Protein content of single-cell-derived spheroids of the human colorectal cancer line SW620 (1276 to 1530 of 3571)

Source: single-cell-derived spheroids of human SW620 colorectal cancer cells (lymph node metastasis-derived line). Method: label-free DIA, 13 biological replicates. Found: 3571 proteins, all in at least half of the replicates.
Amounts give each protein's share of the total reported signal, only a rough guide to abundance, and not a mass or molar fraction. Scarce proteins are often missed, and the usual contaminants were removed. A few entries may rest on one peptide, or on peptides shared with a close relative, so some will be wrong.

Rank	Gene	Description	Abundance (ppm)	Seen in
1276	DNM3	Dynamin-3	99	12/13
1277	SHTN1	Shootin-1	98	12/13
1278	HEXA	Beta-hexosaminidase subunit alpha	98	12/13
1279	MAPK3	Mitogen-activated protein kinase 3	98	11/13
1280	SUMF2	Inactive C-alpha-formylglycine-generating enzyme 2	98	13/13
1281	CHLSN	Protein cholesin	98	11/13
1282	SNRPA	U1 small nuclear ribonucleoprotein A	97	12/13
1283	GTF2F2	General transcription factor IIF subunit 2	97	13/13
1284	TIMM13	Mitochondrial import inner membrane translocase subunit Tim13	97	13/13
1285	CPS1	Carbamoyl-phosphate synthase [ammonia], mitochondrial	97	13/13
1286	AFDN	Afadin	97	12/13
1287	RAB2A	Ras-related protein Rab-2A	97	13/13
1288	STAU1	Double-stranded RNA-binding protein Staufen homolog 1	97	12/13
1289	RAB8A	Ras-related protein Rab-8A	97	12/13
1290	TBC1D8B	TBC1 domain family member 8B	97	13/13
1291	NUP107	Nuclear pore complex protein Nup107	97	13/13
1292	HDHD5	Haloacid dehalogenase-like hydrolase domain-containing 5	97	13/13
1293	CLTB	Clathrin light chain B	97	13/13
1294	GNAI3	Guanine nucleotide-binding protein G(i) subunit alpha-3	96	12/13
1295	BPNT1	3'(2'),5'-bisphosphate nucleotidase 1	96	12/13
1296	CD46	Membrane cofactor protein	96	12/13
1297	ERO1A	ERO1-like protein alpha	96	13/13
1298	RAD50	DNA repair protein RAD50	96	13/13
1299	NUMA1	Nuclear mitotic apparatus protein 1	96	13/13
1300	BCCIP	BRCA2 and CDKN1A-interacting protein	96	12/13
1301	HK1	Hexokinase-1	95	13/13
1302	HMOX2	Heme oxygenase 2	95	12/13
1303	CKMT1A	Creatine kinase U-type, mitochondrial	95	11/13
1304	HSPBP1	Hsp70-binding protein 1	95	11/13
1305	VAC14	Protein VAC14 homolog	95	12/13
1306	SRP68	Signal recognition particle subunit SRP68	95	12/13
1307	PSMG1	Proteasome assembly chaperone 1	95	13/13
1308	TUBB6	Tubulin beta-6 chain	95	13/13
1309	MYCBP	c-Myc-binding protein	95	13/13
1310	FAM98B	Protein FAM98B	95	13/13
1311	TMOD3	Tropomodulin-3	95	13/13
1312	CHERP	Calcium homeostasis endoplasmic reticulum protein	95	12/13
1313	DDX39A	ATP-dependent RNA helicase DDX39A	95	13/13
1314	PPT1	Palmitoyl-protein thioesterase 1	95	12/13
1315	SDHAF2	Succinate dehydrogenase assembly factor 2, mitochondrial	94	12/13
1316	CCDC6	Coiled-coil domain-containing protein 6	94	13/13
1317	MLEC	Malectin	94	12/13
1318	PRPSAP2	Phosphoribosyl pyrophosphate synthase-associated protein 2	94	13/13
1319	PYM1	Partner of Y14 and mago	94	13/13
1320	PSMC4	26S proteasome regulatory subunit 6B	94	13/13
1321	BAG2	BAG family molecular chaperone regulator 2	94	13/13
1322	MRTO4	mRNA turnover protein 4 homolog	94	12/13
1323	PPP1R8	Nuclear inhibitor of protein phosphatase 1	94	13/13
1324	TPR	Nucleoprotein TPR	94	13/13
1325	CLNS1A	Methylosome subunit pICln	94	12/13
1326	NDUFA5	NADH dehydrogenase [ubiquinone] 1 alpha subcomplex subunit 5	93	12/13
1327	MSH2	DNA mismatch repair protein Msh2	93	12/13
1328	MPDU1	Mannose-P-dolichol utilization defect 1 protein	93	13/13
1329	NLN	Neurolysin, mitochondrial	93	13/13
1330	CNOT1	CCR4-NOT transcription complex subunit 1	93	13/13
1331	ATP6V0D1	V-type proton ATPase subunit d 1	92	12/13
1332	PSMF1	Proteasome inhibitor PI31 subunit	92	13/13
1333	RO60	RNA-binding protein RO60	92	12/13
1334	EMC8	ER membrane protein complex subunit 8	92	12/13
1335	NUDT4	Diphosphoinositol polyphosphate phosphohydrolase 2	92	13/13
1336	TRMT6	tRNA (adenine(58)-N(1))-methyltransferase non-catalytic subunit TRM6	92	13/13
1337	ADAR	Double-stranded RNA-specific adenosine deaminase	92	12/13
1338	PON2	Serum paraoxonase/arylesterase 2	92	13/13
1339	UBXN7	UBX domain-containing protein 7	92	11/13
1340	RAB10	Ras-related protein Rab-10	91	12/13
1341	RP2	Protein XRP2	91	13/13
1342	SHQ1	Protein SHQ1 homolog	91	11/13
1343	CREG1	Protein CREG1	91	11/13
1344	TECR	Very-long-chain enoyl-CoA reductase	91	12/13
1345	UBAP2	Ubiquitin-associated protein 2	90	11/13
1346	SOD2	Superoxide dismutase [Mn], mitochondrial	90	12/13
1347	AP3B1	AP-3 complex subunit beta-1	90	13/13
1348	LAMTOR1	Ragulator complex protein LAMTOR1	90	13/13
1349	DRG1	Developmentally-regulated GTP-binding protein 1	90	13/13
1350	MYBBP1A	Myb-binding protein 1A	90	12/13
1351	CCDC124	Coiled-coil domain-containing protein 124	89	12/13
1352	KIF1B	Kinesin-like protein KIF1B	89	13/13
1353	EMC2	ER membrane protein complex subunit 2	89	13/13
1354	BYSL	Bystin	89	12/13
1355	AAMP	Angio-associated migratory cell protein	89	12/13
1356	FDX1	Adrenodoxin, mitochondrial	89	13/13
1357	NCBP2	Nuclear cap-binding protein subunit 2	89	11/13
1358	ATP6V1E1	V-type proton ATPase subunit E 1	89	12/13
1359	HEATR1	HEAT repeat-containing protein 1	89	11/13
1360	ALDH1B1	Aldehyde dehydrogenase X, mitochondrial	88	13/13
1361	ENO2	Gamma-enolase	88	13/13
1362	UTP15	U3 small nucleolar RNA-associated protein 15 homolog	88	12/13
1363	WFS1	Wolframin	88	12/13
1364	EIF3H	Eukaryotic translation initiation factor 3 subunit H	88	13/13
1365	SEPTIN11	Septin-11	88	13/13
1366	DAP3	Small ribosomal subunit protein mS29	88	13/13
1367	DDX42	ATP-dependent RNA helicase DDX42	88	12/13
1368	COX20	Cytochrome c oxidase assembly protein COX20, mitochondrial	87	13/13
1369	DFFA	DNA fragmentation factor subunit alpha	87	13/13
1370	TTLL6	Tubulin polyglutamylase TTLL6	87	10/13
1371	SERPINB5	Serpin B5	87	10/13
1372	CUL1	Cullin-1	87	12/13
1373	BAX	Apoptosis regulator BAX	87	13/13
1374	SSR3	Translocon-associated protein subunit gamma	87	13/13
1375	SIPA1	Signal-induced proliferation-associated protein 1	87	7/13
1376	UBE2D2	Ubiquitin-conjugating enzyme E2 D2	87	13/13
1377	SEC31A	Protein transport protein Sec31A	87	13/13
1378	SPCS2	Signal peptidase complex subunit 2	86	13/13
1379	ZYX	Zyxin	86	12/13
1380	CRKL	Crk-like protein	86	12/13
1381	UQCRC2	Cytochrome b-c1 complex subunit 2, mitochondrial	86	13/13
1382	CTBP1	C-terminal-binding protein 1	85	13/13
1383	MRPS14	Small ribosomal subunit protein uS14m	85	11/13
1384	TUBB2A	Tubulin beta-2A chain	85	11/13
1385	TRMT10C	tRNA methyltransferase 10 homolog C	85	13/13
1386	FIS1	Mitochondrial fission 1 protein	85	13/13
1387	PPIF	Peptidyl-prolyl cis-trans isomerase F, mitochondrial	85	12/13
1388	UFD1	Ubiquitin recognition factor in ER-associated degradation protein 1	85	13/13
1389	EHD1	EH domain-containing protein 1	85	12/13
1390	DNAJC8	DnaJ homolog subfamily C member 8	85	13/13
1391	XPNPEP1	Xaa-Pro aminopeptidase 1	85	12/13
1392	GLUL	Glutamine synthetase	85	12/13
1393	GAPVD1	GTPase-activating protein and VPS9 domain-containing protein 1	85	11/13
1394	ARGLU1	Arginine and glutamate-rich protein 1	84	12/13
1395	NDUFB11	NADH dehydrogenase [ubiquinone] 1 beta subcomplex subunit 11, mitochondrial	84	13/13
1396	MBD3	Methyl-CpG-binding domain protein 3	84	12/13
1397	SELENOF	Selenoprotein F	84	12/13
1398	EIF3K	Eukaryotic translation initiation factor 3 subunit K	84	13/13
1399	SMARCC2	SWI/SNF complex subunit SMARCC2	84	13/13
1400	FLII	Protein flightless-1 homolog	84	13/13
1401	WDR18	WD repeat-containing protein 18	84	11/13
1402	SELENBP1	Methanethiol oxidase	84	13/13
1403	GNL3	Guanine nucleotide-binding protein-like 3	84	11/13
1404	HDGFL2	Hepatoma-derived growth factor-related protein 2	84	12/13
1405	CD9	CD9 antigen	84	13/13
1406	GNB2	Guanine nucleotide-binding protein G(I)/G(S)/G(T) subunit beta-2	84	12/13
1407	LSM14A	Protein LSM14 homolog A	84	11/13
1408	PYGB	Glycogen phosphorylase, brain form	83	13/13
1409	NT5C3A	Cytosolic 5'-nucleotidase 3A	83	13/13
1410	USP39	Ubiquitin carboxyl-terminal hydrolase 39	83	12/13
1411	MIX23	Protein MIX23	83	12/13
1412	RBM12	RNA-binding protein 12	83	12/13
1413	ISG15	Ubiquitin-like protein ISG15	82	13/13
1414	MACROH2A2	Core histone macro-H2A.2	82	12/13
1415	POLR1D	DNA-directed RNA polymerases I and III subunit RPAC2	82	13/13
1416	MRPS23	Small ribosomal subunit protein mS23	82	12/13
1417	NCLN	BOS complex subunit NCLN	82	13/13
1418	SAP18	Histone deacetylase complex subunit SAP18	82	11/13
1419	SON	Protein SON	82	13/13
1420	FAF2	FAS-associated factor 2	82	13/13
1421	AASDHPPT	L-aminoadipate-semialdehyde dehydrogenase-phosphopantetheinyl transferase	82	13/13
1422	SCAF4	SR-related and CTD-associated factor 4	82	10/13
1423	COPE	Coatomer subunit epsilon	81	13/13
1424	PPP2R2A	Serine/threonine-protein phosphatase 2A 55 kDa regulatory subunit B alpha isoform	81	13/13
1425	CAST	Calpastatin	81	13/13
1426	DYNC1LI2	Cytoplasmic dynein 1 light intermediate chain 2	81	12/13
1427	ITGB4	Integrin beta-4	81	11/13
1428	VASP	Vasodilator-stimulated phosphoprotein	81	13/13
1429	NANS	N-acetylneuraminate-9-phosphate synthase	81	12/13
1430	ADH5	Alcohol dehydrogenase class-3	81	12/13
1431	PPIE	Peptidyl-prolyl cis-trans isomerase E	81	13/13
1432	TOR1AIP1	Torsin-1A-interacting protein 1	81	12/13
1433	MRPS18B	Small ribosomal subunit protein mS40	81	12/13
1434	TSFM	Elongation factor Ts, mitochondrial	80	12/13
1435	ACBD3	Golgi resident protein GCP60	80	13/13
1436	UBE2E1/UBE2E3/UBE2E2	Ubiquitin-conjugating enzyme E2 E1	80	11/13
1437	NOLC1	Nucleolar and coiled-body phosphoprotein 1	80	13/13
1438	NAB1	NGFI-A-binding protein 1	80	9/13
1439	GFUS	GDP-L-fucose synthase	80	10/13
1440	ATP6V1B2	V-type proton ATPase subunit B, brain isoform	80	13/13
1441	SHPK	Sedoheptulokinase	79	12/13
1442	NDUFA10	NADH dehydrogenase [ubiquinone] 1 alpha subcomplex subunit 10, mitochondrial	79	13/13
1443	AGMAT	Guanidino acid hydrolase, mitochondrial	79	12/13
1444	CDK5RAP3	CDK5 regulatory subunit-associated protein 3	79	13/13
1445	EIF2B3	Translation initiation factor eIF2B subunit gamma	79	13/13
1446	CSRP1	Cysteine and glycine-rich protein 1	79	12/13
1447	TIMM23/TIMM23B	Mitochondrial import inner membrane translocase subunit Tim23	79	13/13
1448	NOP2	28S rRNA (cytosine(4447)-C(5))-methyltransferase	79	12/13
1449	CIAPIN1	Anamorsin	79	12/13
1450	PIR	Pirin	79	13/13
1451	AP1B1	AP-1 complex subunit beta-1	79	12/13
1452	PRIM2	DNA primase large subunit	79	12/13
1453	CD2BP2	CD2 antigen cytoplasmic tail-binding protein 2	79	13/13
1454	POLR2L	DNA-directed RNA polymerases I, II, and III subunit RPABC5	78	11/13
1455	S100P	Protein S100-P	78	13/13
1456	NCSTN	Nicastrin	78	13/13
1457	PES1	Pescadillo homolog	78	12/13
1458	NT5C	5'(3')-deoxyribonucleotidase, cytosolic type	78	13/13
1459	LSM5	U6 snRNA-associated Sm-like protein LSm5	78	12/13
1460	UGGT1	UDP-glucose:glycoprotein glucosyltransferase 1	78	13/13
1461	TLE3	Transducin-like enhancer protein 3	78	13/13
1462	TMEM109	Voltage-gated monoatomic cation channel TMEM109	78	12/13
1463	PDXDC1	Pyridoxal-dependent decarboxylase domain-containing protein 1	78	11/13
1464	GNPNAT1	Glucosamine 6-phosphate N-acetyltransferase	78	13/13
1465	OSTF1	Osteoclast-stimulating factor 1	78	13/13
1466	RAB1B	Ras-related protein Rab-1B	78	13/13
1467	CDH1	Cadherin-1	78	12/13
1468	KGD4	Alpha-ketoglutarate dehydrogenase component 4	78	11/13
1469	VSNL1	Visinin-like protein 1	78	13/13
1470	TFG	Protein TFG	77	13/13
1471	LYPLA1	Acyl-protein thioesterase 1	77	13/13
1472	ASAH1	Acid ceramidase	77	12/13
1473	ILK	Scaffold protein ILK	77	12/13
1474	FKBP11	Peptidyl-prolyl cis-trans isomerase FKBP11	77	12/13
1475	CKS1B	Cyclin-dependent kinases regulatory subunit 1	77	13/13
1476	RAB18	Ras-related protein Rab-18	77	13/13
1477	PLPBP	Pyridoxal phosphate homeostasis protein	77	12/13
1478	PRPF6	Pre-mRNA-processing factor 6	77	13/13
1479	GUSB	Beta-glucuronidase	77	13/13
1480	SNRNP70	U1 small nuclear ribonucleoprotein 70 kDa	77	11/13
1481	PPIH	Peptidyl-prolyl cis-trans isomerase H	77	12/13
1482	LPCAT3	Lysophospholipid acyltransferase 5	77	10/13
1483	ECHDC1	Ethylmalonyl-CoA decarboxylase	77	13/13
1484	FTO	Alpha-ketoglutarate-dependent dioxygenase FTO	77	13/13
1485	TMED4	Transmembrane emp24 domain-containing protein 4	77	13/13
1486	PTPN11	Tyrosine-protein phosphatase non-receptor type 11	77	13/13
1487	MTX2	Metaxin-2	77	12/13
1488	ARAP1	Arf-GAP with Rho-GAP domain, ANK repeat and PH domain-containing protein 1	76	11/13
1489	SDHB	Succinate dehydrogenase [ubiquinone] iron-sulfur subunit, mitochondrial	76	12/13
1490	FTL	Ferritin light chain	76	11/13
1491	ASS1	Argininosuccinate synthase	76	12/13
1492	PPFIBP1	Liprin-beta-1	76	13/13
1493	PACSIN2	Protein kinase C and casein kinase substrate in neurons protein 2	75	12/13
1494	ME1	NADP-dependent malic enzyme	75	13/13
1495	DPM1	Dolichol-phosphate mannosyltransferase subunit 1	75	11/13
1496	UBXN1	UBX domain-containing protein 1	75	12/13
1497	PTPN1	Tyrosine-protein phosphatase non-receptor type 1	75	12/13
1498	LONP1	Lon protease homolog, mitochondrial	75	13/13
1499	POLR1C	DNA-directed RNA polymerases I and III subunit RPAC1	75	12/13
1500	SGPL1	Sphingosine-1-phosphate lyase 1	75	13/13
1501	KIF2A	Kinesin-like protein KIF2A	75	12/13
1502	ACSL3	Fatty acid CoA ligase Acsl3	74	11/13
1503	ERLIN2	Erlin-2	74	11/13
1504	ATG3	Ubiquitin-like-conjugating enzyme ATG3	74	13/13
1505	COPS6	COP9 signalosome complex subunit 6	74	13/13
1506	SCO1	Protein SCO1 homolog, mitochondrial	74	10/13
1507	PDHA1	Pyruvate dehydrogenase E1 component subunit alpha, somatic form, mitochondrial	74	13/13
1508	SMARCE1	SWI/SNF-related matrix-associated actin-dependent regulator of chromatin subfamily E member 1	74	12/13
1509	OPTN	Optineurin	74	10/13
1510	FUNDC2	FUN14 domain-containing protein 2	74	13/13
1511	RNASEH2A	Ribonuclease H2 subunit A	74	12/13
1512	MRPL50	Large ribosomal subunit protein mL50	73	12/13
1513	ENY2	Transcription and mRNA export factor ENY2	73	11/13
1514	UBR4	E3 ubiquitin-protein ligase UBR4	73	12/13
1515	USO1	General vesicular transport factor p115	73	13/13
1516	FAH	Fumarylacetoacetase	73	13/13
1517	UBQLN2	Ubiquilin-2	73	12/13
1518	DNASE2	Deoxyribonuclease-2-alpha	73	12/13
1519	AP2A1	AP-2 complex subunit alpha-1	73	13/13
1520	NAA50	N-alpha-acetyltransferase 50	72	12/13
1521	HSPA12A	Heat shock 70 kDa protein 12A	72	11/13
1522	GIGYF2	GRB10-interacting GYF protein 2	72	12/13
1523	DSG2	Desmoglein-2	72	12/13
1524	IGF2BP3	Insulin-like growth factor 2 mRNA-binding protein 3	72	12/13
1525	DDRGK1	DDRGK domain-containing protein 1	72	12/13
1526	PHYHIPL	Phytanoyl-CoA hydroxylase-interacting protein-like	72	13/13
1527	PGM1	Phosphoglucomutase-1	72	13/13
1528	ATP6V1C1	V-type proton ATPase subunit C 1	72	12/13
1529	SAP30BP	SAP30-binding protein	72	12/13
1530	AHNAK	Neuroblast differentiation-associated protein AHNAK	72	11/13